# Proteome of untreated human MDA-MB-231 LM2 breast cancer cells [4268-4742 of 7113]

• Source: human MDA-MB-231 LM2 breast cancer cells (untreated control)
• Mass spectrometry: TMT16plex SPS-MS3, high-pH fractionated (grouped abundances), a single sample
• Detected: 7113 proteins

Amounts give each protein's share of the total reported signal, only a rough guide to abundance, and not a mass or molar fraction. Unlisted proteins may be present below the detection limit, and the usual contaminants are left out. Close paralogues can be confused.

Rank,Symbol,Description,Abundance (ppm)
4268,STX17,"cDNA FLJ37943 fis, clone CTONG2008621, highly similar to Syntaxin-17",48
4269,NEK1,Serine/threonine-protein kinase Nek1,48
4270,MOCS2,Molybdopterin synthase catalytic subunit,48
4271,P3H2,Prolyl 3-hydroxylase 2,48
4272,MYLK,"Myosin light chain kinase, smooth muscle",48
4273,HDAC4,Uncharacterized protein MGC16025,48
4274,NRAS,GTPase NRas,48
4275,TOR4A,Torsin-4A,48
4276,ALKBH3,Alpha-ketoglutarate-dependent dioxygenase alkB homolog 3,48
4277,RPP25L,Ribonuclease P protein subunit p25-like protein,48
4278,TRAF6,TNF receptor-associated factor 6,48
4279,RPS14,40S ribosomal protein S14,48
4280,COP1,E3 ubiquitin-protein ligase COP1,48
4281,SNAP29,Synaptosomal-associated protein 29,48
4282,IVNS1ABP,Influenza virus NS1A-binding protein,48
4283,MRPS16,Small ribosomal subunit protein bS16m,48
4284,RC3H1,Roquin-1,48
4285,DCTN6,Dynactin subunit 6,48
4286,MRPL20,Large ribosomal subunit protein bL20m,48
4287,NDUFS8,"NADH dehydrogenase [ubiquinone] iron-sulfur protein 8, mitochondrial",48
4288,GLIPR2,Golgi-associated plant pathogenesis-related protein 1,48
4289,SLC25A1,Plasma membrane citrate carrier,48
4290,CDK2AP1,Cyclin-dependent kinase 2-associated protein 1,48
4291,GPRASP2,G-protein coupled receptor-associated sorting protein 2,48
4292,ASF1B,"ASF1 anti-silencing function 1 homolog B (S. cerevisiae), isoform CRA_a",48
4293,SLC44A1,Choline transporter-like protein 1,48
4294,HSPE1,"10 kDa heat shock protein, mitochondrial",47
4295,SUV39H2,Histone-lysine N-methyltransferase SUV39H2,47
4296,LAPTM5,Lysosomal-associated transmembrane protein 5,47
4297,MED13L,Mediator of RNA polymerase II transcription subunit 13-like,47
4298,TRMT11,tRNA (guanine(10)-N2)-methyltransferase homolog,47
4299,RAC2,"Ras-related C3 botulinum toxin substrate 2 (Rho family, small GTP binding protein Rac2), isoform CRA_a",47
4300,ABL2,Tyrosine-protein kinase ABL2,47
4301,PSMB8,Proteasome subunit beta,47
4302,KTI12,Protein KTI12 homolog,47
4303,MGAT4B,"Alpha-1,3-mannosyl-glycoprotein 4-beta-N-acetylglucosaminyltransferase B",47
4304,PCBP3,Poly(rC)-binding protein 3,47
4305,BMPR1A,Bone morphogenetic protein receptor type-1A,47
4306,PRRC1,Protein PRRC1,47
4307,GUK1,"Guanylate kinase 1, isoform CRA_b",47
4308,NHEJ1,Non-homologous end-joining factor 1,47
4309,FPGT,Fucose-1-phosphate guanylyltransferase,47
4310,SRR,Serine racemase,47
4311,ACP1,Low molecular weight phosphotyrosine protein phosphatase,47
4312,SAMD4A,Protein Smaug homolog 1,47
4313,ATP7A,Copper-transporting ATPase 1,47
4314,DAB2,Disabled homolog 2,47
4315,KCTD9,BTB/POZ domain-containing protein KCTD9,47
4316,TRAPPC13,Trafficking protein particle complex subunit 13,47
4317,DYNLT1,Dynein light chain Tctex-type 1,47
4318,KNSTRN,Small kinetochore-associated protein,47
4319,KDELR2,ER lumen protein-retaining receptor 2,47
4320,PNISR,Arginine/serine-rich protein PNISR,47
4321,KIF22,Kinesin-like protein KIF22,47
4322,ATN1,Atrophin 1,47
4323,TBC1D7,"TBC1 domain family, member 7, isoform CRA_b",47
4324,ARL5B,ADP-ribosylation factor-like protein 5B,47
4325,PPP6R2,Serine/threonine-protein phosphatase 6 regulatory subunit 2,47
4326,RAB11FIP5,Rab11 family-interacting protein 5,47
4327,ZHX3,Zinc fingers and homeoboxes protein 3,46
4328,TNFAIP8,Tumor necrosis factor alpha-induced protein 8,46
4329,KDM6A,UTX protein,46
4330,PJA2,E3 ubiquitin-protein ligase Praja-2,46
4331,NFAT5,Nuclear factor of activated T-cells 5,46
4332,PDPR,"Pyruvate dehydrogenase phosphatase regulatory subunit, mitochondrial",46
4333,LIMK1,LIM domain kinase 1,46
4334,MCU,"Calcium uniporter protein, mitochondrial",46
4335,EPHB4,Ephrin type-B receptor 4,46
4336,TUBAL3,Tubulin alpha chain-like 3,46
4337,LARP6,La-related protein 6,46
4338,A0A384MTW7,Epididymis secretory sperm binding protein,46
4339,LEPREL4,"cDNA FLJ53481, highly similar to Nucleolar autoantigen No55",46
4340,SNF8,Vacuolar-sorting protein SNF8,46
4341,SGTB,Small glutamine-rich tetratricopeptide repeat-containing protein beta,46
4342,TBC1D24,TBC1 domain family member 24,46
4343,STARD13,"START domain containing 13, isoform CRA_a",46
4344,SH3BP5L,SH3 domain-binding protein 5-like,46
4345,DPP7,Dipeptidyl peptidase 2,46
4346,NKTR,NK-tumor recognition protein,46
4347,ARFGEF3,Brefeldin A-inhibited guanine nucleotide-exchange protein 3,46
4348,NDUFS5,"NADH dehydrogenase (Ubiquinone) Fe-S protein 5, 15kDa (NADH-coenzyme Q reductase)",46
4349,PPP2CA,Serine/threonine-protein phosphatase 2A catalytic subunit alpha isoform,46
4350,MTPAP,"Poly(A) RNA polymerase, mitochondrial",46
4351,NQO1,NAD(P)H dehydrogenase [quinone] 1,46
4352,SCAI,Protein SCAI,46
4353,TADA3,Transcriptional adapter 3,46
4354,CD58,CD58 protein,46
4355,AZI2,5-azacytidine-induced protein 2,46
4356,MYH3,Myosin-3,46
4357,GLRX,"Glutaredoxin (Thioltransferase), isoform CRA_c",46
4358,UQCRB,Cytochrome b-c1 complex subunit 7,46
4359,RBM41,RNA-binding protein 41,46
4360,PLPBP,Pyridoxal phosphate homeostasis protein,46
4361,NOP9,Nucleolar protein 9,46
4362,PLP2,Proteolipid protein 2,46
4363,RFX1,MHC class II regulatory factor RFX1,46
4364,GMEB2,Glucocorticoid modulatory element-binding protein 2,46
4365,POLR3B,DNA-directed RNA polymerase subunit beta,46
4366,RLF,Zinc finger protein Rlf,45
4367,SUPV3L1,"ATP-dependent RNA helicase SUPV3L1, mitochondrial",45
4368,MRPS10,"cDNA FLJ57413, highly similar to Mitochondrial 28S ribosomal protein S10",45
4369,RHOB,Rho-related GTP-binding protein RhoB,45
4370,DHX40,Probable ATP-dependent RNA helicase DHX40,45
4371,CWF19L2,CWF19-like protein 2,45
4372,BCAT2,Branched-chain-amino-acid aminotransferase,45
4373,SQRDL,"HCG2001986, isoform CRA_a",45
4374,A0A384P5U7,Epididymis secretory sperm binding protein,45
4375,CLSPN,Claspin,45
4376,IFIT2,Interferon-induced protein with tetratricopeptide repeats 2,45
4377,IPO13,Importin-13,45
4378,KDM1B,Lysine-specific histone demethylase 1B,45
4379,AGGF1,Angiogenic factor with G patch and FHA domains 1,45
4380,UPF3B,Regulator of nonsense transcripts 3B,45
4381,ARAP3,"cDNA FLJ77273, highly similar to Homo sapiens centaurin, delta 3 (CENTD3), mRNA",45
4382,NAB2,NGFI-A-binding protein 2,45
4383,UBE2H,Ubiquitin-conjugating enzyme E2 H,45
4384,UGCG,"UDP-glucose ceramide glucosyltransferase, isoform CRA_a",45
4385,RAB5A,"RAB5A, member RAS oncogene family, isoform CRA_a",45
4386,TGFBR1,Receptor protein serine/threonine kinase,45
4387,MACO1,Macoilin,45
4388,PKNOX1,PKNOX1 protein,45
4389,PFDN4,Prefoldin subunit 4,45
4390,LHPP,Phospholysine phosphohistidine inorganic pyrophosphate phosphatase,45
4391,GPN3,GPN-loop GTPase 3,45
4392,UBL4A,Ubiquitin-like protein 4A,45
4393,CNOT4,"CCR4-NOT transcription complex, subunit 4, isoform CRA_b",45
4394,H2BC3,Histone H2B type 1-B,45
4395,CFAP97,Cilia- and flagella-associated protein 97,45
4396,CASP1,Caspase-1,45
4397,TIMM8B,Mitochondrial import inner membrane translocase subunit Tim8 B,45
4398,SLC29A1,Equilibrative nucleoside transporter 1,45
4399,GGNBP2,Gametogenetin-binding protein 2,45
4400,SLC25A6,ADP/ATP translocase 3,45
4401,NKIRAS1,NF-kappa-B inhibitor-interacting Ras-like protein 1,45
4402,AP2S1,AP complex subunit sigma,45
4403,GPT2,"Glutamic pyruvate transaminase (Alanine aminotransferase) 2, isoform CRA_b",45
4404,PPP2R3A,"Protein phosphatase 2 (Formerly 2A), regulatory subunit B'', alpha",45
4405,EPC1,Enhancer of polycomb homolog 1,45
4406,KAT6A,Histone acetyltransferase KAT6A,44
4407,SPCS2,Signal peptidase complex subunit 2,44
4408,TECPR2,Tectonin beta-propeller repeat-containing protein 2,44
4409,AGFG2,Arf-GAP domain and FG repeat-containing protein 2,44
4410,RBM8A,RNA-binding protein 8A,44
4411,TMEM97,Sigma intracellular receptor 2,44
4412,GPR107,"G protein-coupled receptor 107, isoform CRA_c",44
4413,FLCN,Folliculin,44
4414,COMMD4,COMM domain-containing protein 4,44
4415,NEK4,Serine/threonine-protein kinase Nek4,44
4416,ARRB2,Beta-arrestin-2,44
4417,RREB1,"Ras responsive element binding protein 1, isoform CRA_a",44
4418,PHLDA2,Pleckstrin homology-like domain family A member 2,44
4419,PREB,Guanine nucleotide-exchange factor SEC12,44
4420,FADS3,Fatty acid desaturase 3,44
4421,ZMAT2,Zinc finger matrin-type protein 2,44
4422,ARID2,AT-rich interactive domain-containing protein 2,44
4423,ABHD11,sn-1-specific diacylglycerol lipase ABHD11,44
4424,NFU1,"NFU1 iron-sulfur cluster scaffold homolog, mitochondrial",44
4425,NGLY1,Peptide-N(4)-(N-acetyl-beta-glucosaminyl)asparagine amidase,44
4426,HBEGF,Proheparin-binding EGF-like growth factor,44
4427,DCAF16,DDB1- and CUL4-associated factor 16,44
4428,PHF8,Histone lysine demethylase PHF8,44
4429,HDHD2,Haloacid dehalogenase-like hydrolase domain-containing protein 2,44
4430,THEM6,Protein THEM6,44
4431,TRAPPC3,Trafficking protein particle complex subunit 3,44
4432,ASL,Argininosuccinate lyase isoform 1,44
4433,KHNYN,Protein KHNYN,44
4434,BICD1,Protein bicaudal D homolog 1,44
4435,ABHD5,1-acylglycerol-3-phosphate O-acyltransferase ABHD5,44
4436,SUMO3,Small ubiquitin-related modifier 3,44
4437,TUT1,Speckle targeted PIP5K1A-regulated poly(A) polymerase,44
4438,PRNP,Major prion protein,44
4439,NT5C3B,7-methylguanosine phosphate-specific 5'-nucleotidase,44
4440,MICALL2,MICAL-like protein 2,44
4441,OBSL1,Obscurin-like protein 1,44
4442,HIKESHI,Protein Hikeshi,44
4443,MTCH1,Cell proliferation-inducing protein 60,44
4444,SLC38A1,"Solute carrier family 38, member 1, isoform CRA_a",44
4445,MMAB,"cDNA, FLJ92974, highly similar to Homo sapiens methylmalonic aciduria (cobalamin deficiency) type B(MMAB), mRNA",44
4446,INPP5K,"cDNA FLJ57541, highly similar to Skeletal muscle and kidney-enriched inositol phosphatase",44
4447,GNG12,Guanine nucleotide-binding protein G(I)/G(S)/G(O) subunit gamma-12,44
4448,POTEF,POTE ankyrin domain family member F,44
4449,CYB5B,Cytochrome b5 type B,44
4450,RCCD1,RCC1 domain-containing protein 1,43
4451,MRPL13,Large ribosomal subunit protein uL13m,43
4452,NARG2,"NMDA receptor regulated 2, isoform CRA_b",43
4453,BRD9,Bromodomain-containing protein 9,43
4454,CPT2,"Carnitine O-palmitoyltransferase 2, mitochondrial",43
4455,TSPAN6,Tetraspanin-6,43
4456,CHP1,"Calcium binding protein P22, isoform CRA_a",43
4457,FADD,FAS-associated death domain protein,43
4458,POGLUT2,Protein O-glucosyltransferase 2,43
4459,ZCCHC24,Zinc finger CCHC domain-containing protein 24,43
4460,GGCX,Gamma-glutamyl carboxylase,43
4461,PKN3,"Protein kinase N3, isoform CRA_a",43
4462,PLEKHA3,Pleckstrin homology domain-containing family A member 3,43
4463,NGDN,Neuroguidin,43
4464,TGS1,"cDNA FLJ30616 fis, clone CTONG2001320, highly similar to RNA methyltransferase NCOA6IP",43
4465,LRCH4,Leucine-rich repeat and calponin homology domain-containing protein 4,43
4466,B4GALT1,"Beta-1,4-galactosyltransferase 1",43
4467,SAP30,Histone deacetylase complex subunit SAP30,43
4468,ZNF806,Zinc finger protein 806,43
4469,PTGS2,Prostaglandin G/H synthase 2,43
4470,GGH,Gamma-glutamyl hydrolase,43
4471,SHQ1,Protein SHQ1 homolog,43
4472,STX6,Syntaxin-6,43
4473,ATG12,Ubiquitin-like protein ATG12,43
4474,ICAM1,Intercellular adhesion molecule 1,43
4475,C16orf58,RUS1 family protein C16orf58,43
4476,HDAC3,Histone deacetylase 3,43
4477,LSM4,U6 snRNA-associated Sm-like protein LSm4,43
4478,DSCR3,VPS26 endosomal protein sorting factor C,43
4479,CDC20,Cell division cycle protein 20 homolog,43
4480,TCF12,"cDNA FLJ55753, highly similar to Transcription factor 12",43
4481,MARF1,Meiosis regulator and mRNA stability factor 1,43
4482,CDKN2C,Cyclin-dependent kinase 4 inhibitor C,43
4483,RHOF,Rho-related GTP-binding protein RhoF,43
4484,TLE1,Transducin-like enhancer protein 1,43
4485,CTDP1,RNA polymerase II subunit A C-terminal domain phosphatase,43
4486,MAU2,MAU2 chromatid cohesion factor homolog,43
4487,FOXM1,Forkhead box protein M1,43
4488,TCF3,Transcription factor E2-alpha,43
4489,TPCN1,Two pore channel protein 1,43
4490,CLK3,"cDNA FLJ40663 fis, clone THYMU2020289, highly similar to Dual specificity protein kinase CLK3",43
4491,RGL2,Ral guanine nucleotide dissociation stimulator-like 2,43
4492,TRERF1,Transcriptional-regulating factor 1,43
4493,TXNIP,"Thioredoxin interacting protein, isoform CRA_a",43
4494,PCSK9,Proprotein convertase subtilisin/kexin type 9,43
4495,NDUFS3,"NADH dehydrogenase [ubiquinone] iron-sulfur protein 3, mitochondrial",43
4496,SIK2,Serine/threonine-protein kinase SIK2,43
4497,TTC26,Intraflagellar transport protein 56,43
4498,ZYG11B,Protein zyg-11 homolog B,43
4499,FYTTD1,UAP56-interacting factor,43
4500,AGAP3,"Centaurin, gamma 3",42
4501,HMGN3,High mobility group nucleosome-binding domain-containing protein 3,42
4502,FUCA1,Tissue alpha-L-fucosidase,42
4503,LATS1,Serine/threonine-protein kinase LATS1,42
4504,TIA1,Nucleolysin TIA-1 isoform p40,42
4505,HIF1AN,"cDNA FLJ60091, highly similar to Hypoxia-inducible factor 1 alpha inhibitor",42
4506,IFT25,Intraflagellar transport protein 25 homolog,42
4507,FEZ2,Fasciculation and elongation protein zeta 2 (Zygin II),42
4508,TOMM22,Mitochondrial import receptor subunit TOM22 homolog,42
4509,BECN1,Beclin-1,42
4510,PPP3CB,Serine/threonine-protein phosphatase 2B catalytic subunit beta isoform,42
4511,KHDRBS3,"KH domain-containing, RNA-binding, signal transduction-associated protein 3",42
4512,NPTN,Neuroplastin,42
4513,TMEM214,TMEM214 protein,42
4514,DIP2C,Disco-interacting protein 2 homolog C,42
4515,RPS6KB1,Ribosomal protein S6 kinase,42
4516,ZSCAN18,Zinc finger and SCAN domain-containing protein 18,42
4517,SEMA3C,Semaphorin-3C,42
4518,ENOSF1,Mitochondrial enolase superfamily member 1,42
4519,RHBDF2,Inactive rhomboid protein 2,42
4520,ANAPC16,"Chromosome 10 open reading frame 104, isoform CRA_a",42
4521,FAM83G,Protein FAM83G,42
4522,FHIT,Bis(5'-adenosyl)-triphosphatase,42
4523,SNX16,Sorting nexin-16,42
4524,ALAD,Delta-aminolevulinic acid dehydratase,42
4525,DGKA,Diacylglycerol kinase,42
4526,TEX30,Testis-expressed protein 30,42
4527,ELOVL1,Very long chain fatty acid elongase 1,42
4528,RAB29,Ras-related protein Rab-7L1,42
4529,HAUS3,HAUS augmin-like complex subunit 3,42
4530,KLHL11,"cDNA FLJ51370, highly similar to Kelch-like protein 11",42
4531,GTF3C3,General transcription factor 3C polypeptide 3,42
4532,TMEM115,Testicular tissue protein Li 201,42
4533,ACTR6,Actin-related protein 6,42
4534,PRKCE,Protein kinase C epsilon type,42
4535,MFSD10,Major facilitator superfamily domain-containing protein 10,41
4536,PM20D2,Xaa-Arg dipeptidase,41
4537,ESAM,Endothelial cell-selective adhesion molecule,41
4538,COL5A1,Collagen type V alpha 1,41
4539,MED18,Mediator of RNA polymerase II transcription subunit 18,41
4540,CASKIN2,Caskin-2,41
4541,GNA12,Guanine nucleotide-binding protein subunit alpha-12,41
4542,RELL1,RELT-like protein 1,41
4543,ITPK1,Inositol-tetrakisphosphate 1-kinase,41
4544,LRIG2,Leucine-rich repeats and immunoglobulin-like domains protein 2,41
4545,NDOR1,NADPH-dependent diflavin oxidoreductase 1,41
4546,CCDC127,Coiled-coil domain-containing protein 127,41
4547,ZFYVE28,Lateral signaling target protein 2 homolog,41
4548,PAXX,Protein PAXX,41
4549,SOS2,Son of sevenless homolog 2,41
4550,RPL31,Large ribosomal subunit protein eL31,41
4551,RBMS1,RNA binding motif single stranded interacting protein 1 isoform 1,41
4552,ZFTRAF1,Zinc finger TRAF-type-containing protein 1,41
4553,IFITM3,IFITM3,41
4554,IGSF3,Immunoglobulin superfamily member 3,41
4555,CTC1,CST complex subunit CTC1,41
4556,EXTL2,"Exostoses (Multiple)-like 2, isoform CRA_b",41
4557,FRAS1,Extracellular matrix organizing protein FRAS1,41
4558,FKBP1A,Peptidyl-prolyl cis-trans isomerase FKBP1A,41
4559,DDT,D-dopachrome decarboxylase,41
4560,PPP2R5A,Serine/threonine-protein phosphatase 2A 56 kDa regulatory subunit alpha isoform,41
4561,ARL6,ADP-ribosylation factor-like protein 6,41
4562,PRKAB2,AMP-activated protein kinase beta 2 non-catalytic subunit isoform A,41
4563,VTI1B,Vesicle transport through interaction with t-SNAREs homolog 1B,41
4564,Q6ZSY0,"cDNA FLJ45137 fis, clone BRAWH3038827, highly similar to Homo sapiens leucine-zipper-like transcriptional regulator, 1 (LZTR1)",41
4565,WDR7,WD repeat-containing protein 7,41
4566,ZNF830,Zinc finger protein 830,41
4567,ZFYVE26,Zinc finger FYVE domain-containing protein 26,41
4568,JUN,Transcription factor Jun,41
4569,ACADS,"Acyl-Coenzyme A dehydrogenase, C-2 to C-3 short chain",41
4570,FAM20C,Extracellular serine/threonine protein kinase FAM20C,41
4571,HLCS,Biotin--protein ligase,41
4572,PKP3,Plakophilin-3,41
4573,CRYL1,Lambda-crystallin homolog,41
4574,PPP1R13L,"Protein phosphatase 1, regulatory (Inhibitor) subunit 13 like, isoform CRA_a",41
4575,RNASET2,Ribonuclease T2,41
4576,RRM2B,Ribonucleoside-diphosphate reductase subunit M2 B,41
4577,MSL1,Male-specific lethal 1 homolog,41
4578,FAM169A,Soluble lamin-associated protein of 75 kDa,40
4579,MPDU1,Mannose-P-dolichol utilization defect 1 protein,40
4580,BANF1,"Barrier to autointegration factor 1, isoform CRA_a",40
4581,MED28,Mediator of RNA polymerase II transcription subunit 28,40
4582,GALNT1,Polypeptide N-acetylgalactosaminyltransferase,40
4583,ANKRD44,Serine/threonine-protein phosphatase 6 regulatory ankyrin repeat subunit B,40
4584,COMMD8,COMM domain-containing protein 8,40
4585,SCO2,"Protein SCO2 homolog, mitochondrial",40
4586,ZBTB7A,Zinc finger and BTB domain-containing protein 7A,40
4587,MAMLD1,Mastermind-like domain-containing protein 1,40
4588,R3HDM2,R3H domain-containing protein 2,40
4589,MAPRE3,Microtubule-associated protein RP/EB family member 3,40
4590,ARB2A,Cotranscriptional regulator ARB2A,40
4591,ZNF143,ZNF143 protein,40
4592,EIF3J,Eukaryotic translation initiation factor 3 subunit J,40
4593,MED19,Mediator of RNA polymerase II transcription subunit 19,40
4594,NAF1,H/ACA ribonucleoprotein complex non-core subunit NAF1,40
4595,DHX37,Probable ATP-dependent RNA helicase DHX37,40
4596,UBE2D3,Ubiquitin-conjugating enzyme E2 D3,40
4597,ATG13,Autophagy-related protein 13,40
4598,MBNL2,MBNL2 protein,40
4599,CKS2,Cyclin-dependent kinases regulatory subunit 2,40
4600,BRCA1,Truncated breast and ovarian cancer susceptibility protein 1,40
4601,RFC1,Replication factor C subunit 1,40
4602,IFT70A,Intraflagellar transport protein 70A,40
4603,C1orf43,"Chromosome 1 open reading frame 43, isoform CRA_b",40
4604,DUSP6,Dual specificity protein phosphatase,40
4605,UBE2D1,Ubiquitin-conjugating enzyme E2 D1,40
4606,COMT,Testicular tissue protein Li 42,40
4607,ZNF703,Zinc finger protein 703,40
4608,CST3,Cystatin-C,40
4609,PGGT1B,Geranylgeranyl transferase type-1 subunit beta,40
4610,PHF23,PHD finger protein 23,40
4611,DHRS4,Dehydrogenase/reductase SDR family member 4,40
4612,AIDA,AIDA protein,40
4613,WDR46,"cDNA FLJ51014, highly similar to WD repeat protein 46",40
4614,GOLPH3L,Golgi phosphoprotein 3-like,40
4615,TAF4,Transcription initiation factor TFIID subunit 4,40
4616,YIPF5,Protein YIPF,40
4617,PPCDC,Phosphopantothenoylcysteine decarboxylase,40
4618,ATP5PB,"ATP synthase peripheral stalk subunit b, mitochondrial",40
4619,HLA-C,"HLA class I histocompatibility antigen, C alpha chain",40
4620,URI1,Chromosome 19 open reading frame 2,40
4621,ATP5ME,"ATP synthase F(0) complex subunit e, mitochondrial",40
4622,TACO1,Translational activator of cytochrome c oxidase 1,40
4623,ABCD4,Lysosomal cobalamin transporter ABCD4,40
4624,RAB3IP,Rab-3A-interacting protein,40
4625,MARCH5,"cDNA FLJ54286, highly similar to Mus musculus membrane-associated ring finger (C3HC4) 5 (March5), mRNA",40
4626,COMMD5,COMM domain-containing protein 5,40
4627,NDST1,Bifunctional heparan sulfate N-deacetylase/N-sulfotransferase 1,40
4628,DGCR8,Microprocessor complex subunit DGCR8,40
4629,SH3BGRL3,Epididymis secretory protein Li 297,40
4630,COMMD1,COMM domain-containing protein 1,39
4631,TAP2,,39
4632,GGPS1,"Geranylgeranyl diphosphate synthase 1, isoform CRA_a",39
4633,GARRE1,Granule associated Rac and RHOG effector protein 1,39
4634,FAM69A,Divergent protein kinase domain 1A,39
4635,HPSE,"cDNA PSEC0090 fis, clone PLACE1001300, highly similar to Heparanase",39
4636,DTX3L,E3 ubiquitin-protein ligase DTX3L,39
4637,Q9UMZ1,Prothymosin a14,39
4638,PMS1,PMS1 protein homolog 1,39
4639,MKNK1,MAP kinase-interacting serine/threonine-protein kinase 1,39
4640,DTNBP1,"Dystrobrevin binding protein 1, isoform CRA_b",39
4641,SUMF1,Formylglycine-generating enzyme,39
4642,NBEAL2,Neurobeachin-like protein 2,39
4643,GCSH,"Glycine cleavage system H protein, mitochondrial",39
4644,FLVCR1,Choline/ethanolamine transporter FLVCR1,39
4645,PPP2R5B,Serine/threonine-protein phosphatase 2A 56 kDa regulatory subunit beta isoform,39
4646,CHST11,Carbohydrate sulfotransferase 11,39
4647,UBAC1,"Ubiquitin associated domain containing 1, isoform CRA_c",39
4648,MRPL54,Large ribosomal subunit protein mL54,39
4649,KLF16,"Kruppel-like factor 16, isoform CRA_a",39
4650,TOMM5,Mitochondrial import receptor subunit TOM5 homolog,39
4651,TNFRSF10D,Tumor necrosis factor receptor superfamily member 10D,39
4652,FHIP2B,FHF complex subunit HOOK-interacting protein 2B,39
4653,BOD1,Biorientation of chromosomes in cell division protein 1,39
4654,DPCD,Protein DPCD,39
4655,C5orf22,Uncharacterized protein,39
4656,GLIPR1,Glioma pathogenesis-related protein 1,39
4657,INTS15,Integrator complex subunit 15,39
4658,DNAJC2,DnaJ homolog subfamily C member 2,39
4659,RECQL5,ATP-dependent DNA helicase,39
4660,TMEM126A,Transmembrane protein 126A,39
4661,TFB2M,"Dimethyladenosine transferase 2, mitochondrial",39
4662,SIRT5,"NAD-dependent protein deacylase sirtuin-5, mitochondrial",39
4663,COX19,Cytochrome c oxidase assembly protein COX19,39
4664,FANCG,Fanconi anemia complementation group G isoform 3,39
4665,CHCHD4,"Coiled-coil-helix-coiled-coil-helix domain containing 4, isoform CRA_a",39
4666,TEAD1,Transcriptional enhancer factor TEF-1,39
4667,PHF10,PHD finger protein 10,39
4668,HAUS7,HAUS augmin-like complex subunit 7,38
4669,IDNK,Probable gluconokinase,38
4670,ZNF280D,"cDNA FLJ56078, highly similar to Suppressor of hairy wing homolog 4",38
4671,SELENON,Selenoprotein N,38
4672,GOLT1B,Vesicle transport protein GOT1B,38
4673,MRPS7,"Mitochondrial ribosomal protein S7, isoform CRA_a",38
4674,KLHL5,KLHL5 protein,38
4675,PIP4K2C,Phosphatidylinositol 5-phosphate 4-kinase type-2 gamma,38
4676,DAD1,Dolichyl-diphosphooligosaccharide--protein glycosyltransferase subunit DAD1,38
4677,XPNPEP3,Xaa-Pro aminopeptidase 3,38
4678,SRP19,Signal recognition particle 19 kDa protein,38
4679,C5orf24,UPF0461 protein C5orf24,38
4680,RFK,"Riboflavin kinase, isoform CRA_a",38
4681,MTMR3,Myotubularin related protein 3,38
4682,PAN3,PAN2-PAN3 deadenylation complex subunit PAN3,38
4683,INTS8,Integrator complex subunit 8,38
4684,HAUS1,HAUS augmin-like complex subunit 1,38
4685,PRKAR2B,"Protein kinase, cAMP-dependent, regulatory, type II, beta",38
4686,CHMP2B,Chromatin modifying protein 2B,38
4687,CFAP36,Cilia- and flagella-associated protein 36,38
4688,MET,"Met proto-oncogene (Hepatocyte growth factor receptor), isoform CRA_c",38
4689,MTPN,Myotrophin,38
4690,ME2,"NAD-dependent malic enzyme, mitochondrial",38
4691,PRKD3,Serine/threonine-protein kinase D3,38
4692,HDGFRP3,"Hepatoma-derived growth factor, related protein 3, isoform CRA_a",38
4693,THAP11,THAP domain-containing protein 11,38
4694,CDC34,"Cell division cycle 34, isoform CRA_a",38
4695,APOE,Apolipoprotein E,38
4696,FMNL3,Formin-like protein 3,38
4697,SELENOF,Selenoprotein F,38
4698,NDUFV3,"cDNA FLJ31479 fis, clone NT2NE2001634, moderately similar to NADH-UBIQUINONE OXIDOREDUCTASE 9 KD SUBUNIT",38
4699,PDE8B,"High affinity cAMP-specific and IBMX-insensitive 3',5'-cyclic phosphodiesterase 8B",38
4700,NT5DC2,5'-nucleotidase domain-containing protein 2,38
4701,UBE2E2,"Ubiquitin-conjugating enzyme E2E 2 (UBC4/5 homolog, yeast), isoform CRA_a",38
4702,ZNF639,Zinc finger protein 639,38
4703,ZKSCAN8,"Zinc finger protein 192, isoform CRA_a",38
4704,LSR,Lipolysis-stimulated lipoprotein receptor,38
4705,CD9,CD9 antigen,38
4706,BLOC1S1,Biogenesis of lysosome-related organelles complex 1 subunit 1,38
4707,POLR2L,"DNA-directed RNA polymerases I, II, and III subunit RPABC5",38
4708,ATRIP,"Three prime repair exonuclease 1, isoform CRA_b",38
4709,NFRKB,"Nuclear factor related to kappaB binding protein, isoform CRA_c",38
4710,FCHSD1,F-BAR and double SH3 domains protein 1,38
4711,FNTB,Protein farnesyltransferase subunit beta,38
4712,FAU,Ubiquitin-like FUBI-ribosomal protein eS30 fusion protein,38
4713,FAM54B,Family with sequence similarity 54 member B isoform 1,38
4714,RAD51,DNA repair protein RAD51 homolog 1,38
4715,ATP5F1D,"ATP synthase F(1) complex subunit delta, mitochondrial",38
4716,PRKACB,cAMP-dependent protein kinase catalytic subunit beta,38
4717,SNX33,Sorting nexin-33,38
4718,CUTC,Copper homeostasis protein cutC homolog,38
4719,WDSUB1,"WD repeat, SAM and U-box domain-containing protein 1",38
4720,TMEM201,Transmembrane protein 201,38
4721,INTS10,Integrator complex subunit 10,37
4722,ANKRD11,Ankyrin repeat domain-containing protein 11,37
4723,FBXW11,F-box/WD repeat-containing protein 11,37
4724,DTNA,Dystrobrevin alpha,37
4725,MRPS18B,,37
4726,CHMP1B,Charged multivesicular body protein 1b,37
4727,SLC7A6OS,Probable RNA polymerase II nuclear localization protein SLC7A6OS,37
4728,MED8,Mediator of RNA polymerase II transcription subunit 8,37
4729,RRAS2,Ras-related protein R-Ras2,37
4730,ERH,Enhancer of rudimentary homolog,37
4731,CBFB,Core-binding factor subunit beta,37
4732,GNPNAT1,Glucosamine 6-phosphate N-acetyltransferase,37
4733,CREB1,cAMP responsive element binding protein 1,37
4734,FBXO28,"F-box protein 28, isoform CRA_a",37
4735,NSD3,Histone-lysine N-methyltransferase NSD3,37
4736,USP46,Ubiquitin carboxyl-terminal hydrolase 46,37
4737,USP3,Ubiquitin carboxyl-terminal hydrolase 3,37
4738,MRPL16,Large ribosomal subunit protein uL16m,37
4739,JMJD6,Bifunctional arginine demethylase and lysyl-hydroxylase JMJD6,37
4740,CCNT1,"cDNA FLJ76043, highly similar to Homo sapiens cyclin T1 (CCNT1), mRNA",37
4741,CINP,Cyclin-dependent kinase 2-interacting protein,37
4742,ELOC,Elongin-C,37